## Rattus norvegicus Cct5, T-complex protein 1 subunit epsilon [Q68FQ0]

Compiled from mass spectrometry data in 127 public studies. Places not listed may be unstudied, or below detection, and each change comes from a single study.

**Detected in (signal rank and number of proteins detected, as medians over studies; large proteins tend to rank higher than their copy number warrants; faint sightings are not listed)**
oligodendrocyte precursor cells | rank 27 of 3400 (1 study)
spermatids | rank 49 of 4200 (1 study)
spermatocytes | rank 66 of 4300 (1 study)
cortical neurons | rank 64 of 3300 (2 studies, 55 to 74)
INS-1 832/13 cells | rank 72 of 3200 (1 study)
heart primordium | rank 110 of 7200 (1 study)
INS-1 cells | rank 98 of 5000 (1 study)
thymus | rank 100 of 3800 (1 study)
primitive heart tube | rank 140 of 7100 (1 study)
R28 cells | rank 110 of 4200 (1 study)
INS-1E cells | rank 150 of 6300 (2 studies, 51 to 240)
Sertoli cells | rank 120 of 4400 (1 study)
testis | rank 110 of 3000 (4 studies, 91 to 150)
RCS cells | rank 130 of 3400 (1 study)
lateral septum | rank 130 of 3800 (1 study)
neurointermediate lobe of pituitary | rank 190 of 7400 (2 studies, 160 to 220)
medial prefrontal cortex | rank 180 of 4500 (1 study)
nucleus accumbens | rank 220 of 5900 (2 studies, 110 to 340)
astrocytes | rank 140 of 2200 (2 studies, 110 to 180)
cardiac fibroblasts | rank 170 of 2800 (1 study)
ovary | rank 170 of 2400 (1 study)
cardiomyocytes | rank 200 of 3500 (4 studies, 120 to 420)
medial amygdala | rank 260 of 4500 (1 study)
visual cortex | rank 170 of 1900 (1 study)
PC12 cells | rank 230 of 3600 (3 studies, 120 to 330)
NR8383 cells | rank 240 of 3700 (2 studies, 150 to 320)
cardiomyocyte-neuron co-culture | rank 200 of 2500 (1 study)
frontal cortex | rank 310 of 5800 (2 studies, 200 to 420)
left atrium | rank 330 of 5600 (1 study)
right atrium | rank 340 of 5700 (1 study)
heart ventricle | rank 220 of 2100 (1 study)
C6 cells | rank 160 of 1100 (2 studies, 140 to 180)
ependymal cells | rank 170 of 1100 (1 study)
hippocampus | rank 320 of 4000 (11 studies, middle half 170 to 410)
bone marrow mesenchymal stromal cells | rank 430 of 7300 (1 study)
cultured neuronal cells | rank 420 of 6300 (1 study)
NR8383 macrophages | rank 200 of 1300 (1 study)
left ventricle | rank 410 of 5400 (1 study)
spleen | rank 290 of 2600 (1 study)
primary hepatocytes | rank 280 of 2200 (1 study)
spinal dorsal horn | rank 250 of 1700 (1 study)
cerebellum molecular layer | rank 470 of 5100 (1 study)
lung | rank 470 of 5100 (3 studies, 460 to 1000)
glomerulus | rank 520 of 6200 (1 study)
cerebellar white matter | rank 460 of 4900 (1 study)
retina | rank 160 of 520 (2 studies, 140 to 180)
neocortex | rank 400 of 3300 (1 study)
brain | rank 410 of 3200 (9 studies, middle half 300 to 460)
right ventricle | rank 430 of 3200 (2 studies, 360 to 500)
atrial cardiomyocytes | rank 550 of 4400 (1 study)
kidney | rank 570 of 4000 (6 studies, 540 to 950)
liver | rank 510 of 3000 (14 studies, middle half 450 to 540)
colon | rank 400 of 1800 (1 study)
heart left ventricle | rank 540 of 3300 (4 studies, 170 to 760)
kidney tubules | rank 740 of 5900 (1 study)
heart | rank 550 of 3100 (12 studies, middle half 480 to 650)
spinal cord | rank 740 of 5500 (4 studies, 580 to 970)
skeletal muscle | rank 520 of 2600 (2 studies, 450 to 580)
bronchoalveolar lavage fluid | rank 340 of 1100 (1 study)
trigeminal ganglion | rank 750 of 4800 (1 study)
skin | rank 310 of 780 (1 study)
prostate | rank 750 of 3900 (1 study)
blood | rank 460 of 1400 (1 study)
cerebrospinal fluid | rank 430 of 990 (1 study)
muscle | rank 550 of 1400 (1 study)
cerebral cortex | rank 920 of 3900 (1 study)
cochlea | rank 720 of 2000 (1 study)
tibialis anterior muscle | rank 410 of 640 (1 study)
liver microtissues | rank 490 of 880 (1 study)
biotube graft | rank 660 of 1600 (1 study)
plantaris muscle | rank 590 of 1100 (1 study)
submandibular gland | rank 1400 of 4700 (1 study)
urine | rank 1100 of 1900 (1 study)

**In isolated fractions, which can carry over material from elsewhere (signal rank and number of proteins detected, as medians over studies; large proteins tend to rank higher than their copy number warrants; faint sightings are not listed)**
INS-1E cells, cytoplasm | rank 140 of 6800 (1 study)
cultured neurons, membranes | rank 85 of 2300 (1 study)
INS-1E cells, membranes | rank 300 of 9300 (1 study)
hippocampus, synaptoneurosomes | rank 240 of 3800 (1 study)
frontal cortex, synaptosomes | rank 320 of 6700 (1 study)
NR8383 cells, culture medium | rank 140 of 780 (1 study)
prefrontal cortex, synaptosomes | rank 210 of 1800 (1 study)
L6 myoblasts, membranes | rank 400 of 6200 (1 study)
cardiomyocytes, membranes and myofilaments | rank 200 of 1500 (1 study)
hippocampus, synaptosomes | rank 260 of 2100 (1 study)
prefrontal cortex, cytosol | rank 200 of 1200 (2 studies, 200 to 210)
PC12 cells, culture medium | rank 240 of 1600 (2 studies, 230 to 250)
cultured neuronal cells, culture medium | rank 350 of 2900 (1 study)
brain, synaptic vesicles | rank 330 of 2300 (2 studies, 320 to 340)
right ventricle, mitochondria | rank 350 of 2500 (1 study)
striatum, membranes | rank 350 of 2400 (1 study)
prefrontal cortex, non-synaptic mitochondria | rank 280 of 960 (1 study)
liver, microsomes | rank 730 of 5400 (1 study)
spermatids, manchette | rank 430 of 1700 (1 study)
INS-1E cells, nucleus | rank 1400 of 9300 (1 study)

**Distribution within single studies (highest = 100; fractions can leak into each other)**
testis 100, spleen 40, liver 35, brain 35, down to heart 21
testis 100, kidney 27, lung 25, skeletal muscle 21
testis 100, brain 38, liver 34, kidney 31
tumor cell spheroids 100, angiotumoroids 82, microvascular fragment spheroids 43
fractions of INS-1E cells: cytoplasm 100, whole 46, membranes 38, nucleus 9

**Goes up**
angiotumoroid (tumor cells plus microvascular fragments) vs microvascular fragment spheroid, in angiotumoroids of primary rat breast tumor cells co-cultured with adipose-derived microvascular fragments in low-attachment culture vs spheroids of rat adipose-derived microvascular fragments grown in low-attachment culture: 1.9x (n=4)
amphetamine (4 mg/kg daily, 10 days) vs saline control, in liver microsomal fraction of adult male Wistar rats: 2.5x (n=3)
morphine (10 mg/kg daily, 10 days) vs saline control, in liver microsomal fraction of adult male Wistar rats: 2.9x (n=3)

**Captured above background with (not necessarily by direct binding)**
catalytically inactive Tent5a M1 pull-down vs uninduced control pull-down, in anti-HA pull-downs from rat INS-1E cells: quantified only in Tent5a M1 (n=4)

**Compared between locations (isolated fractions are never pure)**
synaptic vesicle fraction vs synaptosome fraction, in Rattus norvegicus brain: 1.5x higher (n=3)
cytoplasm vs total lysate, in Rattus norvegicus INS-1E cells: 1.6x higher (n=3)
nucleus vs total lysate, in Rattus norvegicus INS-1E cells: 5.4x lower (n=3)
testis vs liver, both fresh frozen, in Rattus norvegicus: 3.3x higher (n=4)
testis vs kidney, in Rattus norvegicus: 3.8x higher (n=4)
testis vs liver, in Rattus norvegicus: 2.4x higher (n=3)